== PRNP (Major prion protein), Macaca fascicularis ==

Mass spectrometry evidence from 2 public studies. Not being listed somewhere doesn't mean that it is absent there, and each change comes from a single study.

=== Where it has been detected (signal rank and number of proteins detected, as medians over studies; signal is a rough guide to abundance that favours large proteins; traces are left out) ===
- cerebral cortex; rank 350 of 5300 (1 study)
- spinal cord; rank 870 of 5200 (1 study)

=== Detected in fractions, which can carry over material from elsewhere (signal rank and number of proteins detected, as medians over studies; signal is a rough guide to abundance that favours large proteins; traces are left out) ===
- cerebral cortex, synaptosomes; rank 930 of 7900 (1 study)